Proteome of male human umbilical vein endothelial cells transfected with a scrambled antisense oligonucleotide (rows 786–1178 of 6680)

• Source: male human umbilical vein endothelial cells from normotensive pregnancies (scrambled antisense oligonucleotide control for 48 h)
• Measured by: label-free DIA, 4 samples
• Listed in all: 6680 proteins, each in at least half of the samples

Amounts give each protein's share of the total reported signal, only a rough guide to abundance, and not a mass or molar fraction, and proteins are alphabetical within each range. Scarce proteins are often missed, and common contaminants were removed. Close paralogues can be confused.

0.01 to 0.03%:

| gene name | accession |
| --- | --- |
| AARS1 | P49588 |
| ABCB7 | O75027 |
| ABHD10 | Q9NUJ1 |
| ACADM | P11310 |
| ACADVL | P49748 |
| ACOX1 | Q15067 |
| ACSL3 | O95573 |
| ACSL4 | O60488 |
| ADAR | P55265 |
| ADH5 | P11766 |
| ADRM1 | Q16186 |
| ADSL | P30566 |
| ADSS2 | P30520 |
| AGFG1 | P52594 |
| AGK | Q53H12 |
| AIMP1 | Q12904 |
| AK1 | P00568 |
| AK2 | P54819 |
| AK3 | Q9UIJ7 |
| ALDH18A1 | P54886 |
| ALDH1A1 | P00352 |
| ALDH2 | P05091 |
| ALYREF | Q86V81 |
| ANO6 | Q4KMQ2 |
| ANP32A | P39687 |
| ANP32E | Q9BTT0 |
| ANXA11 | P50995 |
| ANXA7 | P20073 |
| AP1M1 | Q9BXS5 |
| AP2A1 | O95782 |
| AP2S1 | P53680 |
| APEH | P13798 |
| ARAF | P10398 |
| ARHGAP1 | Q07960 |
| ARHGAP35 | Q9NRY4 |
| ARL6IP5 | O75915 |
| ARPC1A | Q92747 |
| ASNS | P08243 |
| ATL3 | Q6DD88 |
| ATP1B1 | P05026 |
| ATP1B3 | P54709 |
| ATP5MG | O75964 |
| ATP6V0D1 | P61421 |
| ATP6V1A | P38606 |
| ATP6V1E1 | P36543 |
| BCAP31 | P51572 |
| BCLAF1 | Q9NYF8 |
| BCR | P11274 |
| BLMH | Q13867 |
| BZW1 | Q7L1Q6 |
| CARHSP1 | Q9Y2V2 |
| CASP4 | P49662 |
| CAVIN3 | Q969G5 |
| CBR1 | P16152 |
| CCN2 | P29279 |
| CCS | O14618 |
| CD81 | P60033 |
| CDC20 | Q12834 |
| CDH5 | P33151 |
| CDV3 | Q9UKY7 |
| CFI | P05156 |
| CHMP2A | O43633 |
| CHMP4B | Q9H444 |
| CHP1 | Q99653 |
| CIAO2B | Q9Y3D0 |
| CIRBP | Q14011 |
| CLINT1 | Q14677 |
| CLPTM1 | O96005 |
| CLTA | P09496 |
| CLUH | O75153 |
| CMPK1 | P30085 |
| CMPK2 | Q5EBM0 |
| CNRIP1 | Q96F85 |
| COPS2 | P61201 |
| COPS3 | Q9UNS2 |
| COPZ1 | P61923 |
| CORO1B | Q9BR76 |
| COX5A | P20674 |
| CPNE3 | O75131 |
| CPSF1 | Q10570 |
| CSDE1 | O75534 |
| CSK | P41240 |
| CSNK2A1 | P68400 |
| CSNK2B | P67870 |
| CTNNB1 | P35222 |
| CTPS1 | P17812 |
| CTSC | P53634 |
| CYB5B | O43169 |
| CYFIP2 | Q96F07 |
| DAZAP1 | Q96EP5 |
| DDB1 | Q16531 |
| DDX10 | Q13206 |
| DDX19A | Q9NUU7 |
| DDX39A | O00148 |
| DDX47 | Q9H0S4 |
| DDX6 | P26196 |
| DECR1 | Q16698 |
| DIAPH1 | O60610 |
| DKC1 | O60832 |
| DLAT | P10515 |
| DLST | P36957 |
| DNAJA2 | O60884 |
| DNAJB11 | Q9UBS4 |
| DNM1L | O00429 |
| DNM2 | P50570 |
| DPYSL3 | Q14195 |
| DRG1 | Q9Y295 |
| DYNLL1 | P63167 |
| DYSF | O75923 |
| ECE1 | P42892 |
| ECHS1 | P30084 |
| EEF1E1 | O43324 |
| EFHD2 | Q96C19 |
| EFTUD2 | Q15029 |
| EHD1 | Q9H4M9 |
| EHD2 | Q9NZN4 |
| EIF2D | P41214 |
| EIF2S2 | P20042 |
| EIF3E | P60228 |
| EIF3I | Q13347 |
| EIF4A2 | Q14240 |
| EIF4B | P23588 |
| EIF4E | P06730 |
| EIF4G2 | P78344 |
| ELAVL1 | Q15717 |
| EMG1 | Q92979 |
| EPHA2 | P29317 |
| ERAP1 | Q9NZ08 |
| ERMP1 | Q7Z2K6 |
| ERO1A | Q96HE7 |
| ERP44 | Q9BS26 |
| ETFA | P13804 |
| EWSR1 | Q01844 |
| EXOC6 | Q8TAG9 |
| F11R | Q9Y624 |
| FAM3C | Q92520 |
| FARSA | Q9Y285 |
| FDPS | P14324 |
| FERMT2 | Q96AC1 |
| FKBP5 | Q13451 |
| FLOT2 | Q14254 |
| FUS | P35637 |
| FXR1 | P51114 |
| G3BP2 | Q9UN86 |
| GAA | P10253 |
| GCN1 | Q92616 |
| GET3 | O43681 |
| GID8 | Q9NWU2 |
| GIMAP4 | Q9NUV9 |
| GLG1 | Q92896 |
| GLOD4 | Q9HC38 |
| GLS | O94925 |
| GMPS | P49915 |
| GNB4 | Q9HAV0 |
| GNS | P15586 |
| GOT1 | P17174 |
| GPS1 | Q13098 |
| GRHPR | Q9UBQ7 |
| GRPEL1 | Q9HAV7 |
| GSN | P06396 |
| GSPT1 | P15170 |
| H1-0 | P07305 |
| H1-2 | P16403 |
| H1-4 | P10412 |
| HARS1 | P12081 |
| HDGFL2 | Q7Z4V5 |
| HDLBP | Q00341 |
| HEBP2 | Q9Y5Z4 |
| HEXB | P07686 |
| HK1 | P19367 |
| HMOX1 | P09601 |
| HMOX2 | P30519 |
| HNRNPH2 | P55795 |
| HNRNPUL2 | Q1KMD3 |
| HP1BP3 | Q5SSJ5 |
| HPCAL1 | P37235 |
| HPRT1 | P00492 |
| HSD17B4 | P51659 |
| IDH3A | P50213 |
| IDH3G | P51553 |
| IFIT5 | Q13325 |
| IFITM2 | Q01629 |
| ILK | Q13418 |
| INTS4 | Q96HW7 |
| IPO8 | O15397 |
| IPO9 | Q96P70 |
| ITGAV | P06756 |
| ITGB5 | P18084 |
| KLC1 | Q07866 |
| KLHL42 | Q9P2K6 |
| LBR | Q14739 |
| LGALS9 | O00182 |
| LGMN | Q99538 |
| LONP1 | P36776 |
| LRRC40 | Q9H9A6 |
| LTA4H | P09960 |
| LTBP2 | Q14767 |
| MACROH2A1 | O75367 |
| MAP1B | P46821 |
| MAP1LC3B2/MAP1LC3B | A6NCE7 |
| MAPK3 | P27361 |
| MAT2B | Q9NZL9 |
| MCM3 | P25205 |
| MCM5 | P33992 |
| MCM7 | P33993 |
| ME1 | P48163 |
| MGST1 | P10620 |
| MIF | P14174 |
| MMRN1 | Q13201 |
| MRPL10 | Q7Z7H8 |
| MRPL12 | P52815 |
| MRPL58 | Q14197 |
| MRPL9 | Q9BYD2 |
| MRTO4 | Q9UKD2 |
| MT-ATP6 | P00846 |
| MT-CO2 | P00403 |
| MYCBP | Q99417 |
| MYO6 | Q9UM54 |
| NAA10 | P41227 |
| NAE1 | Q13564 |
| NAP1L4 | Q99733 |
| NAPG | Q99747 |
| NAV1 | Q8NEY1 |
| NCEH1 | Q6PIU2 |
| NCKAP1 | Q9Y2A7 |
| NDUFAB1 | O14561 |
| NHLRC2 | Q8NBF2 |
| NIP7 | Q9Y221 |
| NMT1 | P30419 |
| NOL6 | Q9H6R4 |
| NOP56 | O00567 |
| NOS3 | P29474 |
| NSDHL | Q15738 |
| NSFL1C | Q9UNZ2 |
| NSUN2 | Q08J23 |
| NUDCD1 | Q96RS6 |
| NUP93 | Q8N1F7 |
| OAS2 | P29728 |
| OAT | P04181 |
| OGDH | Q02218 |
| PAPSS1 | O43252 |
| PAPSS2 | O95340 |
| PARP1 | P09874 |
| PBDC1 | Q9BVG4 |
| PCK2 | Q16822 |
| PCMT1 | P22061 |
| PDCD6 | O75340 |
| PDHB | P11177 |
| PDLIM7 | Q9NR12 |
| PEPD | P12955 |
| PFDN2 | Q9UHV9 |
| PFDN6 | O15212 |
| PFKL | P17858 |
| PGM3 | O95394 |
| PGRMC2 | O15173 |
| PHGDH | O43175 |
| PIBF1 | Q8WXW3 |
| PICALM | Q13492 |
| PIN1 | Q13526 |
| PIR | O00625 |
| PITPNA | Q00169 |
| PITRM1 | Q5JRX3 |
| PLOD1 | Q02809 |
| PLOD3 | O60568 |
| PLSCR1 | O15162 |
| PLXND1 | Q9Y4D7 |
| PNPT1 | Q8TCS8 |
| POLD1 | P28340 |
| POLR2F | P61218 |
| PON2 | Q15165 |
| PPAT | Q06203 |
| PPM1G | O15355 |
| PPP1CA | P62136 |
| PPP1R14B | Q96C90 |
| PPP2R2A | P63151 |
| PPP3CA | Q08209 |
| PRPF31 | Q8WWY3 |
| PRPF8 | Q6P2Q9 |
| PRPS2 | P11908 |
| PSAT1 | Q9Y617 |
| PSMA3 | P25788 |
| PSMA4 | P25789 |
| PSMB7 | Q99436 |
| PSMC4 | P43686 |
| PSMD3 | O43242 |
| PSMD4 | P55036 |
| PSMD5 | Q16401 |
| PSME3 | P61289 |
| PTGR1 | Q14914 |
| PTPN23 | Q9H3S7 |
| PTRH2 | Q9Y3E5 |
| PXN | P49023 |
| PYGB | P11216 |
| RAB2A | P61019 |
| RAB6A | P20340 |
| RAB8A | P61006 |
| RAC3 | P60763 |
| RAD23B | P54727 |
| RALY | Q9UKM9 |
| RAP1GDS1 | P52306 |
| RASIP1 | Q5U651 |
| RBBP7 | Q16576 |
| RBM28 | Q9NW13 |
| RCC1 | P18754 |
| RCC2 | Q9P258 |
| RNPEP | Q9H4A4 |
| RPL22L1 | Q6P5R6 |
| RPP14 | O95059 |
| RRBP1 | Q9P2E9 |
| RRS1 | Q15050 |
| RSU1 | Q15404 |
| SAR1B | Q9Y6B6 |
| SDHB | P21912 |
| SEC22B | O75396 |
| SEC23IP | Q9Y6Y8 |
| SEC24A | O95486 |
| SEC24C | P53992 |
| SEC24D | O94855 |
| SEC31A | O94979 |
| SEPTIN11 | Q9NVA2 |
| SERPINB2 | P05120 |
| SF3A1 | Q15459 |
| SH3BGRL | O75368 |
| SLC25A11 | Q02978 |
| SLIRP | Q9GZT3 |
| SNAP23 | O00161 |
| SNRNP200 | O75643 |
| SNRNP70 | P08621 |
| SNRPA1 | P09661 |
| SNU13 | P55769 |
| SORD | Q00796 |
| SPAG7 | O75391 |
| SPARC | P09486 |
| SPTBN1 | Q01082 |
| SQOR | Q9Y6N5 |
| SRP19 | P09132 |
| SRP72 | O76094 |
| SRSF1 | Q07955 |
| SRSF11 | Q05519 |
| SRSF4 | Q08170 |
| SRSF9 | Q13242 |
| STAB1 | Q9NY15 |
| STAT5B | P51692 |
| STRAP | Q9Y3F4 |
| SUCLG2 | Q96I99 |
| SYNPO | Q8N3V7 |
| TBCA | O75347 |
| TIGAR | Q9NQ88 |
| TM9SF2 | Q99805 |
| TM9SF3 | Q9HD45 |
| TMED5 | Q9Y3A6 |
| TMX1 | Q9H3N1 |
| TNPO1 | Q92973 |
| TOE1 | Q96GM8 |
| TOMM22 | Q9NS69 |
| TOP1 | P11387 |
| TPD52L2 | O43399 |
| TPP1 | O14773 |
| TRA2B | P62995 |
| TRAP1 | Q12931 |
| TRIM21 | P19474 |
| TRMT6 | Q9UJA5 |
| TSG101 | Q99816 |
| TTC1 | Q99614 |
| TTLL12 | Q14166 |
| TUBB2A | Q13885 |
| TWF2 | Q6IBS0 |
| TXNDC12 | O95881 |
| TXNDC17 | Q9BRA2 |
| U2AF1 | Q01081 |
| UBA2 | Q9UBT2 |
| UBAP2L | Q14157 |
| UBE2C | O00762 |
| UBE2D3 | P61077 |
| UBE2K | P61086 |
| UBE2L6 | O14933 |
| UBE2O | Q9C0C9 |
| UFD1 | Q92890 |
| UGDH | O60701 |
| UGGT1 | Q9NYU2 |
| UQCRC1 | P31930 |
| UQCRC2 | P22695 |
| VBP1 | P61758 |
| VDAC1 | P21796 |
| VPS26A | O75436 |
| VPS29 | Q9UBQ0 |
| VPS4B | O75351 |
| VPS51 | Q9UID3 |
| VWA8 | A3KMH1 |
| WDR77 | Q9BQA1 |
| XPO5 | Q9HAV4 |
| YWHAH | Q04917 |
| ZC3HAV1 | Q7Z2W4 |